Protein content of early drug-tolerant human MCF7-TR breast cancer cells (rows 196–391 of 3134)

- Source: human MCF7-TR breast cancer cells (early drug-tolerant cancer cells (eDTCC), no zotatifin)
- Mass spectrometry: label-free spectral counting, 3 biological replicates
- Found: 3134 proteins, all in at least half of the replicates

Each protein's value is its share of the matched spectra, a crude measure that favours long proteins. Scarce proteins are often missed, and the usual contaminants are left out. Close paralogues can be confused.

196. RPS3 – Small ribosomal subunit protein uS3 [P23396] [0.093%]
197. PTBP1 – Polypyrimidine tract-binding protein 1 [P26599] [0.092%]
198. MTHFD1 – C-1-tetrahydrofolate synthase, cytoplasmic [P11586] [0.092%]
199. RPS27A – Ubiquitin-ribosomal protein eS31 fusion protein [P62979] [0.092%]
200. PDCD6IP – Programmed cell death 6-interacting protein [Q8WUM4] [0.092%]
201. FBP1 – Fructose-1,6-bisphosphatase 1 [P09467] [0.091%]
202. GOT2 – Aspartate aminotransferase, mitochondrial [P00505] [0.091%]
203. PFN1 – Profilin-1 [P07737] [0.09%]
204. MATR3 – Matrin-3 [P43243] [0.09%]
205. COPB1 – Coatomer subunit beta [P53618] [0.09%]
206. UGGT1 – UDP-glucose:glycoprotein glucosyltransferase 1 [Q9NYU2] [0.09%]
207. PRDX1 – Peroxiredoxin-1 [Q06830] [0.089%]
208. EEF1G – Elongation factor 1-gamma [P26641] [0.089%]
209. PPA1 – Inorganic pyrophosphatase [Q15181] [0.089%]
210. DDX1 – ATP-dependent RNA helicase DDX1 [Q92499] [0.089%]
211. RPS4X – Small ribosomal subunit protein eS4, X isoform [P62701] [0.089%]
212. G6PD – Glucose-6-phosphate 1-dehydrogenase [P11413] [0.089%]
213. TRAP1 – Heat shock protein 75 kDa, mitochondrial [Q12931] [0.089%]
214. SELENBP1 – Methanethiol oxidase [Q13228] [0.088%]
215. LMNB1 – Lamin-B1 [P20700] [0.087%]
216. PPP1CB – Serine/threonine-protein phosphatase PP1-beta catalytic subunit [P62140] [0.087%]
217. KARS1 – Lysine--tRNA ligase [Q15046] [0.086%]
218. TUBB6 – Tubulin beta-6 chain [Q9BUF5] [0.086%]
219. CCT3 – T-complex protein 1 subunit gamma [P49368] [0.086%]
220. HSD17B4 – Peroxisomal multifunctional enzyme type 2 [P51659] [0.086%]
221. KYNU – Kynureninase [Q16719] [0.086%]
222. EIF2S3 – Eukaryotic translation initiation factor 2 subunit 3 [P41091] [0.086%]
223. IFIT1 – Antiviral innate immune response effector IFIT1 [P09914] [0.086%]
224. CCT4 – T-complex protein 1 subunit delta [P50991] [0.086%]
225. ARF3 – ADP-ribosylation factor 3 [P61204] [0.085%]
226. GPI – Glucose-6-phosphate isomerase [P06744] [0.085%]
227. KTN1 – Kinectin [Q86UP2] [0.085%]
228. RRBP1 – Ribosome-binding protein 1 [Q9P2E9] [0.085%]
229. XRCC5 – X-ray repair cross-complementing protein 5 [P13010] [0.085%]
230. DARS1 – Aspartate--tRNA ligase, cytoplasmic [P14868] [0.084%]
231. ACTBL2 – Beta-actin-like protein 2 [Q562R1] [0.084%]
232. PPP1CA – Serine/threonine-protein phosphatase PP1-alpha catalytic subunit [P62136] [0.084%]
233. SF3B3 – Splicing factor 3B subunit 3 [Q15393] [0.083%]
234. MYOF – Myoferlin [Q9NZM1] [0.083%]
235. EIF4G1 – Eukaryotic translation initiation factor 4 gamma 1 [Q04637] [0.082%]
236. CAT – Catalase [P04040] [0.082%]
237. NONO – Non-POU domain-containing octamer-binding protein [Q15233] [0.082%]
238. PCK2 – Phosphoenolpyruvate carboxykinase [GTP], mitochondrial [Q16822] [0.082%]
239. IPO4 – Importin-4 [Q8TEX9] [0.082%]
240. PARP14 – Protein mono-ADP-ribosyltransferase PARP14 [Q460N5] [0.081%]
241. OAS2 – 2'-5'-oligoadenylate synthase 2 [P29728] [0.081%]
242. EEF1D – Elongation factor 1-delta [P29692] [0.081%]
243. RIGI – Antiviral innate immune response receptor RIG-I [O95786] [0.081%]
244. AP1B1 – AP-1 complex subunit beta-1 [Q10567] [0.081%]
245. MARS1 – Methionine--tRNA ligase, cytoplasmic [P56192] [0.08%]
246. DDX39B – Spliceosome RNA helicase DDX39B [Q13838] [0.08%]
247. NME2 – Nucleoside diphosphate kinase B [P22392] [0.08%]
248. HNRNPH1 – Heterogeneous nuclear ribonucleoprotein H [P31943] [0.08%]
249. NME1 – Nucleoside diphosphate kinase A [P15531] [0.08%]
250. LARS1 – Leucine--tRNA ligase, cytoplasmic [Q9P2J5] [0.079%]
251. CHD4 – Chromodomain-helicase-DNA-binding protein 4 [Q14839] [0.079%]
252. SCRIB – Protein scribble homolog [Q14160] [0.079%]
253. VPS35 – Vacuolar protein sorting-associated protein 35 [Q96QK1] [0.079%]
254. DNM2 – Dynamin-2 [P50570] [0.079%]
255. ATP2A2 – Sarcoplasmic/endoplasmic reticulum calcium ATPase 2 [P16615] [0.078%]
256. RAB1B – Ras-related protein Rab-1B [Q9H0U4] [0.078%]
257. RAB1A – Ras-related protein Rab-1A [P62820] [0.077%]
258. PDIA4 – Protein disulfide-isomerase A4 [P13667] [0.077%]
259. PTMA – Prothymosin alpha [P06454] [0.077%]
260. GART – Trifunctional purine biosynthetic protein adenosine-3 [P22102] [0.077%]
261. RPSA – Small ribosomal subunit protein uS2 [P08865] [0.077%]
262. PSMD11 – 26S proteasome non-ATPase regulatory subunit 11 [O00231] [0.077%]
263. EIF5A – Eukaryotic translation initiation factor 5A-1 [P63241] [0.077%]
264. ANXA6 – Annexin A6 [P08133] [0.076%]
265. XPO1 – Exportin-1 [O14980] [0.076%]
266. NPM1 – Nucleophosmin [P06748] [0.076%]
267. FARSB – Phenylalanine--tRNA ligase beta subunit [Q9NSD9] [0.076%]
268. HNRNPU – Heterogeneous nuclear ribonucleoprotein U [Q00839] [0.076%]
269. YWHAQ – 14-3-3 protein theta [P27348] [0.076%]
270. HSPA4 – Heat shock 70 kDa protein 4 [P34932] [0.075%]
271. UGP2 – UTP--glucose-1-phosphate uridylyltransferase [Q16851] [0.074%]
272. DDX3X – ATP-dependent RNA helicase DDX3X [O00571] [0.074%]
273. RPL3 – Large ribosomal subunit protein uL3 [P39023] [0.074%]
274. PSMC2 – 26S proteasome regulatory subunit 7 [P35998] [0.074%]
275. ALDOC – Fructose-bisphosphate aldolase C [P09972] [0.074%]
276. EIF3A – Eukaryotic translation initiation factor 3 subunit A [Q14152] [0.073%]
277. FLII – Protein flightless-1 homolog [Q13045] [0.073%]
278. ATP5PD – ATP synthase peripheral stalk subunit d, mitochondrial [O75947] [0.073%]
279. VDAC3 – Non-selective voltage-gated ion channel VDAC3 [Q9Y277] [0.073%]
280. IFIT2 – Interferon-induced protein with tetratricopeptide repeats 2 [P09913] [0.073%]
281. MACROH2A1 – Core histone macro-H2A.1 [O75367] [0.073%]
282. HLA-A – HLA class I histocompatibility antigen, A alpha chain [P04439] [0.073%]
283. DDOST – Dolichyl-diphosphooligosaccharide--protein glycosyltransferase 48 kDa subunit [P39656] [0.073%]
284. IPO5 – Importin-5 [O00410] [0.073%]
285. RACK1 – Small ribosomal subunit protein RACK1 [P63244] [0.072%]
286. YWHAB – 14-3-3 protein beta/alpha [P31946] [0.072%]
287. SEPTIN2 – Septin-2 [Q15019] [0.072%]
288. ACLY – ATP-citrate synthase [P53396] [0.072%]
289. ASNS – Asparagine synthetase [glutamine-hydrolyzing] [P08243] [0.071%]
290. PSME2 – Proteasome activator complex subunit 2 [Q9UL46] [0.071%]
291. AP2B1 – AP-2 complex subunit beta [P63010] [0.071%]
292. SLC3A2 – Amino acid transporter heavy chain SLC3A2 [P08195] [0.071%]
293. SSRP1 – FACT complex subunit SSRP1 [Q08945] [0.071%]
294. HSPA7 – Putative heat shock 70 kDa protein 7 [P48741] [0.071%]
295. PABPC1 – Polyadenylate-binding protein 1 [P11940] [0.071%]
296. PFKL – ATP-dependent 6-phosphofructokinase, liver type [P17858] [0.071%]
297. HNRNPR – Heterogeneous nuclear ribonucleoprotein R [O43390] [0.071%]
298. ETFB – Electron transfer flavoprotein subunit beta [P38117] [0.071%]
299. C4A – Complement C4-A [P0C0L4] [0.071%]
300. RUVBL1 – RuvB-like 1 [Q9Y265] [0.071%]
301. PARP1 – Poly [ADP-ribose] polymerase 1 [P09874] [0.071%]
302. PPP1CC – Serine/threonine-protein phosphatase PP1-gamma catalytic subunit [P36873] [0.071%]
303. UQCRC2 – Cytochrome b-c1 complex subunit 2, mitochondrial [P22695] [0.07%]
304. EMC1 – ER membrane protein complex subunit 1 [Q8N766] [0.07%]
305. ACO2 – Aconitate hydratase, mitochondrial [Q99798] [0.07%]
306. GDI1 – Rab GDP dissociation inhibitor alpha [P31150] [0.07%]
307. RPL7A – Large ribosomal subunit protein eL8 [P62424] [0.069%]
308. ATP1A1 – Sodium/potassium-transporting ATPase subunit alpha-1 [P05023] [0.069%]
309. EIF2S1 – Eukaryotic translation initiation factor 2 subunit 1 [P05198] [0.069%]
310. HNRNPF – Heterogeneous nuclear ribonucleoprotein F [P52597] [0.069%]
311. WDR1 – WD repeat-containing protein 1 [O75083] [0.069%]
312. RAB7A – Ras-related protein Rab-7a [P51149] [0.069%]
313. PSMD2 – 26S proteasome non-ATPase regulatory subunit 2 [Q13200] [0.069%]
314. ENO2 – Gamma-enolase [P09104] [0.069%]
315. GSTM3 – Glutathione S-transferase Mu 3 [P21266] [0.069%]
316. KHSRP – Far upstream element-binding protein 2 [Q92945] [0.069%]
317. CPT1A – Carnitine O-palmitoyltransferase 1, liver isoform [P50416] [0.068%]
318. PEBP1 – Phosphatidylethanolamine-binding protein 1 [P30086] [0.068%]
319. ABAT – 4-aminobutyrate aminotransferase, mitochondrial [P80404] [0.068%]
320. ECPAS – Proteasome adapter and scaffold protein ECM29 [Q5VYK3] [0.068%]
321. BLVRB – Flavin reductase (NADPH) [P30043] [0.068%]
322. UQCRC1 – Cytochrome b-c1 complex subunit 1, mitochondrial [P31930] [0.067%]
323. NSF – Vesicle-fusing ATPase [P46459] [0.067%]
324. NAGK – N-acetyl-D-glucosamine kinase [Q9UJ70] [0.067%]
325. PCBP1 – Poly(rC)-binding protein 1 [Q15365] [0.067%]
326. HNRNPA1 – Heterogeneous nuclear ribonucleoprotein A1 [P09651] [0.067%]
327. PPP2R1A – Serine/threonine-protein phosphatase 2A 65 kDa regulatory subunit A alpha isoform [P30153] [0.067%]
328. PSMC5 – 26S proteasome regulatory subunit 8 [P62195] [0.067%]
329. PPIB – Peptidyl-prolyl cis-trans isomerase B [P23284] [0.067%]
330. UBR4 – E3 ubiquitin-protein ligase UBR4 [Q5T4S7] [0.066%]
331. PRDX4 – Peroxiredoxin-4 [Q13162] [0.066%]
332. SLC25A11 – Mitochondrial 2-oxoglutarate/malate carrier protein [Q02978] [0.066%]
333. TRIM25 – E3 ubiquitin/ISG15 ligase TRIM25 [Q14258] [0.066%]
334. APRT – Adenine phosphoribosyltransferase [P07741] [0.066%]
335. SLC25A13 – Electrogenic aspartate/glutamate antiporter SLC25A13, mitochondrial [Q9UJS0] [0.066%]
336. SSB – Lupus La protein [P05455] [0.066%]
337. IDH2 – Isocitrate dehydrogenase [NADP], mitochondrial [P48735] [0.066%]
338. CDC42 – Cell division control protein 42 homolog [P60953] [0.066%]
339. MCM7 – DNA replication licensing factor MCM7 [P33993] [0.066%]
340. HNRNPA1L2 – Heterogeneous nuclear ribonucleoprotein A1-like 2 [Q32P51] [0.066%]
341. TARS1 – Threonine--tRNA ligase 1, cytoplasmic [P26639] [0.066%]
342. EIF4A2 – Eukaryotic initiation factor 4A-II [Q14240] [0.065%]
343. CKMT1A – Creatine kinase U-type, mitochondrial [P12532] [0.065%]
344. FAM120A – Constitutive coactivator of PPAR-gamma-like protein 1 [Q9NZB2] [0.065%]
345. CTTN – Src substrate cortactin [Q14247] [0.064%]
346. AIFM1 – Apoptosis-inducing factor 1, mitochondrial [O95831] [0.064%]
347. ESD – S-formylglutathione hydrolase [P10768] [0.064%]
348. PRKCSH – Glucosidase 2 subunit beta [P14314] [0.064%]
349. PYGB – Glycogen phosphorylase, brain form [P11216] [0.064%]
350. ALDH18A1 – Delta-1-pyrroline-5-carboxylate synthase [P54886] [0.064%]
351. USP5 – Ubiquitin carboxyl-terminal hydrolase 5 [P45974] [0.064%]
352. SDHA – Succinate dehydrogenase [ubiquinone] flavoprotein subunit, mitochondrial [P31040] [0.064%]
353. ALDH7A1 – Alpha-aminoadipic semialdehyde dehydrogenase [P49419] [0.064%]
354. IFIT3 – Interferon-induced protein with tetratricopeptide repeats 3 [O14879] [0.063%]
355. KPNA2 – Importin subunit alpha-1 [P52292] [0.063%]
356. PSMD13 – 26S proteasome non-ATPase regulatory subunit 13 [Q9UNM6] [0.063%]
357. PRPF19 – Pre-mRNA-processing factor 19 [Q9UMS4] [0.063%]
358. RPS5 – Small ribosomal subunit protein uS7 [P46782] [0.063%]
359. GARS1 – Glycine--tRNA ligase [P41250] [0.063%]
360. ARF4 – ADP-ribosylation factor 4 [P18085] [0.063%]
361. TMPO – Lamina-associated polypeptide 2, isoform alpha [P42166] [0.063%]
362. SLC25A5 – ADP/ATP translocase 2 [P05141] [0.063%]
363. DDX39A – ATP-dependent RNA helicase DDX39A [O00148] [0.063%]
364. CKAP4 – Cytoskeleton-associated protein 4 [Q07065] [0.062%]
365. ADAR – Double-stranded RNA-specific adenosine deaminase [P55265] [0.062%]
366. SERBP1 – SERPINE1 mRNA-binding protein 1 [Q8NC51] [0.062%]
367. POTEI – POTE ankyrin domain family member I [P0CG38] [0.061%]
368. XPOT – Exportin-T [O43592] [0.061%]
369. MOGS – Mannosyl-oligosaccharide glucosidase [Q13724] [0.061%]
370. AHCY – Adenosylhomocysteinase [P23526] [0.061%]
371. RUVBL2 – RuvB-like 2 [Q9Y230] [0.061%]
372. GAA – Lysosomal alpha-glucosidase [P10253] [0.061%]
373. MTCH2 – Mitochondrial carrier homolog 2 [Q9Y6C9] [0.061%]
374. NDUFS1 – NADH-ubiquinone oxidoreductase 75 kDa subunit, mitochondrial [P28331] [0.061%]
375. UGDH – UDP-glucose 6-dehydrogenase [O60701] [0.061%]
376. EZR – Ezrin [P15311] [0.061%]
377. KIF5B – Kinesin-1 heavy chain [P33176] [0.061%]
378. EIF3B – Eukaryotic translation initiation factor 3 subunit B [P55884] [0.061%]
379. ARCN1 – Coatomer subunit delta [P48444] [0.06%]
380. NAT10 – RNA cytidine acetyltransferase [Q9H0A0] [0.06%]
381. HARS1 – Histidine--tRNA ligase, cytoplasmic [P12081] [0.06%]
382. ECI1 – Enoyl-CoA delta isomerase 1, mitochondrial [P42126] [0.06%]
383. NNT – NAD(P) transhydrogenase, mitochondrial [Q13423] [0.06%]
384. MYO1C – Unconventional myosin-Ic [O00159] [0.06%]
385. ARHGDIA – Rho GDP-dissociation inhibitor 1 [P52565] [0.06%]
386. NME2P1 – Putative nucleoside diphosphate kinase [O60361] [0.06%]
387. NARS1 – Asparagine--tRNA ligase, cytoplasmic [O43776] [0.06%]
388. OXCT1 – Succinyl-CoA:3-ketoacid coenzyme A transferase 1, mitochondrial [P55809] [0.06%]
389. NOP56 – Nucleolar protein 56 [O00567] [0.059%]
390. EDC4 – Enhancer of mRNA-decapping protein 4 [Q6P2E9] [0.059%]
391. DDX5 – Probable ATP-dependent RNA helicase DDX5 [P17844] [0.058%]